# TG 18:1_18:1_22:6

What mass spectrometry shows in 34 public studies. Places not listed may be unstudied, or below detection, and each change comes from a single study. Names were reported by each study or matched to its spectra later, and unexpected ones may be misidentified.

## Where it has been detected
* liver (Mus musculus): 4 studies
* blood plasma (Mus musculus): 3 studies
* MIA PaCa-2 cells (Homo sapiens): 2 studies
* ear skin (Mus musculus): 2 studies
* heart (Mus musculus): 2 studies
* blood serum (Mus musculus): 2 studies
* basal ganglia (Mus musculus): 2 studies
* cerebellum (Mus musculus): 2 studies
* cerebral cortex (Mus musculus): 2 studies
* hippocampus (Mus musculus): 2 studies
* hypothalamus (Mus musculus): 2 studies
* medulla (Mus musculus): 2 studies
* midbrain (Mus musculus): 2 studies
* olfactory bulb (Mus musculus): 2 studies
* pons (Mus musculus): 2 studies
* thalamus (Mus musculus): 2 studies
* Angus cells (Canis lupus familiaris): 1 study
* CML10C2 cells (Canis lupus familiaris): 1 study
* CML6M cells (Canis lupus familiaris): 1 study
* CMT12 cells (Canis lupus familiaris): 1 study
* CMT27 cells (Canis lupus familiaris): 1 study
* Den-HSA cells (Canis lupus familiaris): 1 study
* Moresco cells (Canis lupus familiaris): 1 study
* Nike cells (Canis lupus familiaris): 1 study
* skeletal muscle (Danio rerio): 1 study
* whole body (Haemonchus contortus): 1 study
* HEK293 cells (Homo sapiens): 1 study
* CD4+ T cells (Homo sapiens): 1 study
* breast milk (Homo sapiens): 1 study
* blood serum (Homo sapiens): 1 study
* bone (Homo sapiens): 1 study
* A375 cells (Homo sapiens): 1 study
* HCT116 spheroids (Homo sapiens): 1 study
* HT-29 spheroids (Homo sapiens): 1 study
* U2OS cells (Homo sapiens): 1 study
* blood plasma (Homo sapiens): 1 study
* PANC-1 cells (Homo sapiens): 1 study
* Hep3B cells (Homo sapiens): 1 study
* adrenal gland (Mus musculus): 1 study
* brain (Mus musculus): 1 study
* brown adipose tissue (Mus musculus): 1 study
* white adipose tissue (Mus musculus): 1 study
* adipose tissue (Mus musculus): 1 study
* inguinal adipose tissue (Mus musculus): 1 study
* perigonadal adipose tissue (Mus musculus): 1 study
* liver tumor (Mus musculus): 1 study
* bone marrow-derived macrophages (Mus musculus): 1 study

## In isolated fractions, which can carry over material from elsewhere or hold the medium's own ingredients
* blood plasma, lipoprotein fractions (Mus musculus): 1 study

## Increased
* serum of adult male C57BL/6 mice; high-fat diet vs chow diet, both with plain water: 1.5x (n=11)
* human HCT 116 colorectal cancer spheroids; cerulenin (IC50, 48 h) vs control: 2.1x (n=5)
* human MiaPaCa-2 pancreatic cancer cells; mFOLFIRINOX for 24 h vs vehicle: 5.2x (n=3)
* primary human subcutaneous white preadipocytes expanded in culture and differentiated into adipocytes; 3 days after induction of differentiation vs preadipocytes: 2.2x (n=3)
* human U2OS osteosarcoma cells expressing Dmr-PERK; dimerizer (8 h) vs untreated: 2.3x (n=3)
* human U2OS osteosarcoma cells expressing Dmr-PERK; dimerizer (24 h) vs untreated: 4.5x (n=3)

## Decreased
* blood plasma of adult male FVB/N mice; swim training (4 weeks) vs non-swimming: 1.6x (n=6)
* plasma of wild male Mozambique tilapia; pansteatitis-affected vs healthy, in males: 2.2x (n=13)
* breast milk of lactating women; 3 months after delivery vs at delivery: 1.8x (n=44)
* brown adipose tissue of 8-10 week old male C57BL/6J mice; Fads2 knockout vs wild type: 2.6x (n=3)
* ear skin of mice at 8 weeks of age; Spade vs wild type at 8 weeks: 1.7x (n=4)
* ear skin of mice at 10 weeks of age; Spade vs wild type at 10 weeks: 4x (n=3)
* hearts (ventricles) of adult male FVB/N mice; swim training (4 weeks) vs non-swimming: 1.6x (n=6)
* hearts (ventricles) of adult male FVB/N mice; severe transverse aortic constriction vs sham surgery: 3.4x (n=5)
* liver of 8-10 week old male C57BL/6J mice; Fads2 knockout vs wild type: 2.9x (n=3)
* liver of male PPARa-null mice; PFOA vs vehicle: 2x (n=3)